PBANKA_0523100, eukaryotic initiation factor 4A-III, putative, Plasmodium berghei

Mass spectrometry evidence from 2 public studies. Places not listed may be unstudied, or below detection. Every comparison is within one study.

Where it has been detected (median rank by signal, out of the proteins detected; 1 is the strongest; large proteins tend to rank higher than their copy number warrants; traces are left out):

schizonts	#1100 of 1800 (1 study)

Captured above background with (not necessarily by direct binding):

mCherry-PP1c pull-down vs wild-type control pull-down, in anti-RFP pull-downs from Plasmodium berghei ANKA gametocytes: 2.6x (n=5)
mCherry-PP1c pull-down vs wild-type control pull-down, in anti-RFP pull-downs from Plasmodium berghei ANKA schizonts: 2.1x (n=5)